Human EW-3 Ewing sarcoma cells: proteome after inducible EWSR1-ERG knockdown (1 to 164 of 494)

EW-3 is a Ewing sarcoma line driven by the EWSR1-ERG fusion, a less common variant that acts like EWSR1-FLI1 on GGAA microsatellite enhancers. The cells carry a doxycycline-inducible shRNA against the fusion. They were grown with 1 µg/ml doxycycline for 96 h or without it, and serum was washed off before lysis.

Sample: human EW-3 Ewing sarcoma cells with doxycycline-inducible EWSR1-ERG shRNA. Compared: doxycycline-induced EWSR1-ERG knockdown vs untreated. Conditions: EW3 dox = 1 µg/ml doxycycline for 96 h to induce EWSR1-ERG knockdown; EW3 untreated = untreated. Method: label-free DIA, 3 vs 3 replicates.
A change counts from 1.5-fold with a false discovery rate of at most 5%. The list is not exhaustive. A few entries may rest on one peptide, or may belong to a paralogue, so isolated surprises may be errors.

Of 5402 proteins tested, 241 were higher and 253 lower in “EW3 dox” than in “EW3 untreated”.

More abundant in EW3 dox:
gene	protein id	protein	fold change
RBPMS	Q93062	RNA-binding protein with multiple splicing	670x
LRRC8D	Q7L1W4	Volume-regulated anion channel subunit LRRC8D	17x
TAGLN	Q01995	Transgelin	8x
MINPP1	Q9UNW1	Multiple inositol polyphosphate phosphatase 1	7.1x
DES	P17661	Desmin	5.3x
MORC2	Q9Y6X9	ATPase MORC2	5.2x
ALDH1A1	P00352	Aldehyde dehydrogenase 1A1	5.1x
ACTG2	P63267	Actin, gamma-enteric smooth muscle	4.2x
ZFYVE1	Q9HBF4	Zinc finger FYVE domain-containing protein 1	4x
INA	Q16352	Alpha-internexin	4x
HPCA	P84074	Neuron-specific calcium-binding protein hippocalcin	3.9x
S100A10	P60903	Protein S100-A10	3.8x
SECISBP2	Q96T21	Selenocysteine insertion sequence-binding protein 2	3.8x
GBP2	P32456	Guanylate-binding protein 2	3.7x
PTGR3	Q8N4Q0	Prostaglandin reductase 3	3.6x
DUOX1	Q9NRD9	Dual oxidase 1	3.5x
SCN7A	Q01118	Sodium channel protein type 7 subunit alpha	3.5x
ANXA1	P04083	Annexin A1	3.4x
CCDC158	Q5M9N0	Coiled-coil domain-containing protein 158	3.3x
CNRIP1	Q96F85	CB1 cannabinoid receptor-interacting protein 1	3.3x
VIM	P08670	Vimentin	3.2x
TIPARP	Q7Z3E1	Protein mono-ADP-ribosyltransferase TIPARP	3.1x
IDUA	P35475	Alpha-L-iduronidase	3.1x
RAB3B	P20337	Ras-related protein Rab-3B	3.1x
GLRX	P35754	Glutaredoxin-1	2.9x
NDRG1	Q92597	Protein NDRG1	2.8x
ARHGAP31	Q2M1Z3	Rho GTPase-activating protein 31	2.8x
CSRP2	Q16527	Cysteine and glycine-rich protein 2	2.7x
MAP1B	P46821	Microtubule-associated protein 1B	2.7x
ANXA6	P08133	Annexin A6	2.7x
CLEC14A	Q86T13	C-type lectin domain family 14 member A	2.7x
APC	P25054	Adenomatous polyposis coli protein	2.7x
ANXA2	P07355	Annexin A2	2.6x
ALDH1L1	O75891	Cytosolic 10-formyltetrahydrofolate dehydrogenase	2.6x
STUM	Q69YW2	Protein stum homolog	2.6x
TRAPPC9	Q96Q05	Trafficking protein particle complex subunit 9	2.6x
DLG2	Q15700	Disks large homolog 2	2.5x
DPY19L1	Q2PZI1	Protein C-mannosyl-transferase DPY19L1	2.5x
SYP	P08247	Synaptophysin	2.5x
MIER1	Q8N108	Mesoderm induction early response protein 1	2.4x
MVP	Q14764	Major vault protein	2.4x
GSDME	O60443	Gasdermin-E	2.4x
DYNLL2	Q96FJ2	Dynein light chain 2, cytoplasmic	2.4x
FBLIM1	Q8WUP2	Filamin-binding LIM protein 1	2.4x
FHL3	Q13643	Four and a half LIM domains protein 3	2.4x
ZNF618	Q5T7W0	Zinc finger protein 618	2.4x
TMEM35A	Q53FP2	Novel acetylcholine receptor chaperone	2.3x
QPRT	Q15274	Nicotinate-nucleotide pyrophosphorylase [carboxylating]	2.3x
SPATS2L	Q9NUQ6	SPATS2-like protein	2.3x
GLIPR2	Q9H4G4	Golgi-associated plant pathogenesis-related protein 1	2.3x
MLLT3	P42568	Protein AF-9	2.3x
MICAL1	Q8TDZ2	[F-actin]-monooxygenase MICAL1	2.3x
TIGAR	Q9NQ88	Fructose-2,6-bisphosphatase TIGAR	2.3x
PRRX1	P54821	Paired mesoderm homeobox protein 1	2.3x
FHOD1	Q9Y613	FH1/FH2 domain-containing protein 1	2.3x
CAP2	P40123	Adenylyl cyclase-associated protein 2	2.3x
ZC2HC1A	Q96GY0	Zinc finger C2HC domain-containing protein 1A	2.2x
WIPF2	Q8TF74	WAS/WASL-interacting protein family member 2	2.2x
CACNA2D1	P54289	Voltage-dependent calcium channel subunit alpha-2/delta-1	2.2x
TNXB	P22105	Tenascin-X	2.2x
ARHGEF11	O15085	Rho guanine nucleotide exchange factor 11	2.2x
ENPP1	P22413	Ectonucleotide pyrophosphatase/phosphodiesterase family member 1	2.2x
DHRS1	Q96LJ7	Dehydrogenase/reductase SDR family member 1	2.2x
GNG2	P59768	Guanine nucleotide-binding protein G(I)/G(S)/G(O) subunit gamma-2	2.1x
ISG15	P05161	Ubiquitin-like protein ISG15	2.1x
MMP14	P50281	Matrix metalloproteinase-14	2.1x
BLVRA	P53004	Biliverdin reductase A	2.1x
MAP4K5	Q9Y4K4	Mitogen-activated protein kinase kinase kinase kinase 5	2.1x
CDKN2A	P42771	Cyclin-dependent kinase inhibitor 2A	2.1x
PLEKHA1	Q9HB21	Pleckstrin homology domain-containing family A member 1	2.1x
YBX2	Q9Y2T7	Y-box-binding protein 2	2.1x
ATL1	Q8WXF7	Atlastin-1	2.1x
SMAD2	Q15796	Mothers against decapentaplegic homolog 2	2.1x
REEP5	Q00765	Receptor expression-enhancing protein 5	2x
CPT1A	P50416	Carnitine O-palmitoyltransferase 1, liver isoform	2x
FGD4	Q96M96	FYVE, RhoGEF and PH domain-containing protein 4	2x
TAB2	Q9NYJ8	TGF-beta-activated kinase 1 and MAP3K7-binding protein 2	2x
EPHB2	P29323	Ephrin type-B receptor 2	2x
SFRP1	Q8N474	Secreted frizzled-related protein 1	2x
FN1	P02751	Fibronectin	2x
LTBP1	Q14766	Latent-transforming growth factor beta-binding protein 1	2x
HMGA2	P52926	High mobility group protein HMGI-C	2x

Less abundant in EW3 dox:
gene	protein id	protein name	fold change
CDC20	Q12834	Cell division cycle protein 20 homolog	3.5x
IFI44	Q8TCB0	Interferon-induced protein 44	3.3x
TACC3	Q9Y6A5	Transforming acidic coiled-coil-containing protein 3	3.1x
AP3S2	P59780	AP-3 complex subunit sigma-2	3.1x
ARK2N	Q96B23	Protein ARK2N	3.1x
ENDOG	Q14249	Endonuclease G, mitochondrial	3x
DGKB	Q9Y6T7	Diacylglycerol kinase beta	3x
EIF1AX	P47813	Eukaryotic translation initiation factor 1A, X-chromosomal	3x
DCP1A	Q9NPI6	mRNA-decapping enzyme 1A	2.9x
HIRIP3	Q9BW71	HIRA-interacting protein 3	2.9x
POU3F2	P20265	POU domain, class 3, transcription factor 2	2.9x
RBM42	Q9BTD8	RNA-binding protein 42	2.9x
MYPN	Q86TC9	Myopalladin	2.8x
DTL	Q9NZJ0	Denticleless protein homolog	2.8x
TYMS	P04818	Thymidylate synthase	2.8x
CYB5R3	P00387	NADH-cytochrome b5 reductase 3	2.6x
MRPL9	Q9BYD2	Large ribosomal subunit protein bL9m	2.6x
MTCL2	O94964	Microtubule cross-linking factor 2	2.6x
DNAL4	O96015	Dynein axonemal light chain 4	2.6x
CLIC4	Q9Y696	Chloride intracellular channel protein 4	2.6x
THG1L	Q9NWX6	Probable tRNA(His) guanylyltransferase	2.5x
COPS7A	Q9UBW8	COP9 signalosome complex subunit 7a	2.5x
ERGIC3	Q9Y282	Endoplasmic reticulum-Golgi intermediate compartment protein 3	2.5x
PLK1	P53350	Serine/threonine-protein kinase PLK1	2.5x
CD46	P15529	Membrane cofactor protein	2.5x
DCAF8	Q5TAQ9	DDB1- and CUL4-associated factor 8	2.5x
KIF5B	P33176	Kinesin-1 heavy chain	2.5x
ACADM	P11310	Medium-chain specific acyl-CoA dehydrogenase, mitochondrial	2.4x
GFRA2	O00451	GDNF family receptor alpha-2	2.4x
UBE2C	O00762	Ubiquitin-conjugating enzyme E2 C	2.4x
DDI2	Q5TDH0	Protein DDI1 homolog 2	2.4x
IARS2	Q9NSE4	Isoleucine--tRNA ligase, mitochondrial	2.4x
USP1	O94782	Ubiquitin carboxyl-terminal hydrolase 1	2.4x
TK1	P04183	Thymidine kinase, cytosolic	2.4x
LYPD1	Q8N2G4	Ly6/PLAUR domain-containing protein 1	2.3x
SKP2	Q13309	S-phase kinase-associated protein 2	2.3x
FANCD2	Q9BXW9	Fanconi anemia group D2 protein	2.3x
CEP97	Q8IW35	Centrosomal protein of 97 kDa	2.3x
SPC25	Q9HBM1	Kinetochore protein Spc25	2.3x
C8orf33	Q9H7E9	UPF0488 protein C8orf33	2.3x
IRS2	Q9Y4H2	Insulin receptor substrate 2	2.3x
HAUS6	Q7Z4H7	HAUS augmin-like complex subunit 6	2.3x
SLC1A4	P43007	Neutral amino acid transporter A	2.2x
TOR1AIP2	Q8NFQ8	Torsin-1A-interacting protein 2	2.2x
F9	P00740	Coagulation factor IX	2.2x
SAMD4B	Q5PRF9	Protein Smaug homolog 2	2.2x
TRIR	Q9BQ61	Telomerase RNA component interacting RNase	2.2x
CYP4F22	Q6NT55	Ultra-long-chain fatty acid omega-hydroxylase	2.2x
CCNB1	P14635	G2/mitotic-specific cyclin-B1	2.2x
TMEM245	Q9H330	Transmembrane protein 245	2.2x
PNMA2	Q9UL42	Paraneoplastic antigen Ma2	2.2x
ISCA1	Q9BUE6	Iron-sulfur cluster assembly 1 homolog, mitochondrial	2.2x
VCPIP1	Q96JH7	Deubiquitinating protein VCPIP1	2.2x
UAP1	Q16222	UDP-N-acetylhexosamine pyrophosphorylase	2.2x
CD99L2	Q8TCZ2	CD99 antigen-like protein 2	2.2x
SLC26A2	P50443	Sulfate transporter	2.1x
CCNB2	O95067	G2/mitotic-specific cyclin-B2	2.1x
DAB1	O75553	Disabled homolog 1	2.1x
FCGRT	P55899	IgG receptor FcRn large subunit p51	2.1x
MAD2L1	Q13257	Mitotic spindle assembly checkpoint protein MAD2A	2.1x
DLGAP5	Q15398	Disks large-associated protein 5	2.1x
IGSF8	Q969P0	Immunoglobulin superfamily member 8	2.1x
PADI2	Q9Y2J8	Protein-arginine deiminase type-2	2.1x
TFRC	P02786	Transferrin receptor protein 1	2.1x
PBK	Q96KB5	Lymphokine-activated killer T-cell-originated protein kinase	2.1x
RRM2	P31350	Ribonucleoside-diphosphate reductase subunit M2	2.1x
DHFR	P00374	Dihydrofolate reductase	2x
CDH11	P55287	Cadherin-11	2x
FLYWCH2	Q96CP2	FLYWCH family member 2	2x
MLH1	P40692	DNA mismatch repair protein Mlh1	2x
NCAPD2	Q15021	Condensin complex subunit 1	2x
STAMBP	O95630	STAM-binding protein	2x
UBE2Z	Q9H832	Ubiquitin-conjugating enzyme E2 Z	2x
INTS4	Q96HW7	Integrator complex subunit 4	2x
EHBP1L1	Q8N3D4	EH domain-binding protein 1-like protein 1	2x
PHAX	Q9H814	Phosphorylated adapter RNA export protein	2x
SET	Q01105	Protein SET	2x
UBE2S	Q16763	Ubiquitin-conjugating enzyme E2 S	2x
FADS1	O60427	Acyl-CoA (8-3)-desaturase	1.9x
CPNE4	Q96A23	Copine-4	1.9x
JPT2	Q9H910	Jupiter microtubule associated homolog 2	1.9x
DDR2	Q16832	Discoidin domain-containing receptor 2	1.9x

Smooth-muscle and mesenchymal cytoskeletal proteins, including transgelin, desmin, smooth-muscle gamma actin and vimentin, rise. Mitotic and replication proteins such as CDC20, PLK1, TACC3, thymidylate synthase and MCM4 fall. The several-hundred-fold rise of RBPMS probably reflects a near-undetectable level before knockdown rather than a precise ratio. The three replicates per condition are technical replicates of a single cell line.